# Os07g0188800 methylmalonate-semialdehyde dehydrogenase (CoA acylating), Oryza sativa

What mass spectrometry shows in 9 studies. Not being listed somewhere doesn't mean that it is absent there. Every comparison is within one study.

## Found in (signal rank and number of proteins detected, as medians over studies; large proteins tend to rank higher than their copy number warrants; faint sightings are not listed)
cultured cells	no. 56 of 1900 (1 study)
seedling	no. 150 of 4200 (1 study)
shoot (Oryza sativa with Rhizoctonia solani)	no. 160 of 4300 (1 study)
shoot	no. 170 of 4300 (1 study)
seed	no. 220 of 6000 (1 study)
leaf	no. 250 of 7500 (5 studies, 84 to 680)
leaf (Oryza sativa with Schizotetranychus oryzae)	no. 200 of 510 (1 study)

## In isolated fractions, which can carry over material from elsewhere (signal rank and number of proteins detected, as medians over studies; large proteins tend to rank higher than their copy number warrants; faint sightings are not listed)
mature grain, starch granules	no. 120 of 1200 (1 study)
shoot, extracellular vesicles (Oryza sativa with Rhizoctonia solani)	no. 410 of 3300 (1 study)
shoot, extracellular vesicles	no. 580 of 3900 (1 study)